# Caenorhabditis elegans WD_REPEATS_REGION domain-containing protein (swan-1)

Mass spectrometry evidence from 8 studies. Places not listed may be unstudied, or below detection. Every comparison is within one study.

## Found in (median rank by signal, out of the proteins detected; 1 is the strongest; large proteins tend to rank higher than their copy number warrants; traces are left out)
• whole organism; #2400 of 5300 (1 study)
• whole body; #3500 of 5100 (3 studies, 3100 to 3500)
• whole animal; #3700 of 5500 (2 studies, 3200 to 4200)

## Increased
• insoluble protein aggregates from Caenorhabditis elegans; day 6 vs day 0, wild type: 2.4× (n=3)
• whole Caenorhabditis elegans worms; ufd-3 mutant vs wild type: 1.8× (n=3)
• insoluble fraction of lysate from non-synchronized hsp-17 deletion Caenorhabditis elegans heated at 37 °C; added Sip1 vs no added chaperone: 1.5× (n=4)

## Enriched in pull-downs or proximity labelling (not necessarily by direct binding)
• oligo(dT) pull-downs from young adult wild-type Caenorhabditis elegans worms; UV-crosslinked vs non-crosslinked oligo(dT) capture, wild type: quantified only in WT crosslinked (n=2)